## SYNGR1 (Synaptogyrin), Sus scrofa

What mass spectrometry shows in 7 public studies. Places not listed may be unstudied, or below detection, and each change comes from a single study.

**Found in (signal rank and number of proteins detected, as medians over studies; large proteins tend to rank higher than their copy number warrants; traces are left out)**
caudate nucleus: rank 330 of 5100 (1 study)
cerebral cortex: rank 660 of 4600 (1 study)
pituitary gland: rank 1700 of 6400 (1 study)
pancreatic ductal organoids: rank 2100 of 8300 (1 study)
pancreas: rank 2200 of 6900 (1 study)
longissimus dorsi muscle: rank 3100 of 5100 (1 study)

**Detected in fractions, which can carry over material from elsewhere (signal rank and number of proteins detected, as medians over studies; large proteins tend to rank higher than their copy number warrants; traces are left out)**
gastric parietal cells, tubulovesicles: rank 720 of 2400 (1 study)

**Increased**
backfat of Ningxiang barrow pigs; 240 days vs 60 days of age: 1.4x (n=3)

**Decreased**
longissimus dorsi muscle of small-body Lijiang pigs; 6 months vs 0 months old, small-body Lijiang pigs: 1.6x (n=3)